**Purine rich element binding protein B (PURB) in Macaca fascicularis**

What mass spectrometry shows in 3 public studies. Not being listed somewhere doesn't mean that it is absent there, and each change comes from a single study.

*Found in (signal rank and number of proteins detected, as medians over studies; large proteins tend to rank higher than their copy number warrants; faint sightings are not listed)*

* cerebral cortex — no. 1800 of 5300 (1 study)
* liver — no. 2800 of 4300 (1 study)
* spinal cord — no. 3300 of 5200 (1 study)

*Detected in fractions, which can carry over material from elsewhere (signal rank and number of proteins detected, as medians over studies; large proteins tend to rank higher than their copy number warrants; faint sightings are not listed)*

* cerebral cortex, synaptosomes — no. 670 of 7900 (1 study)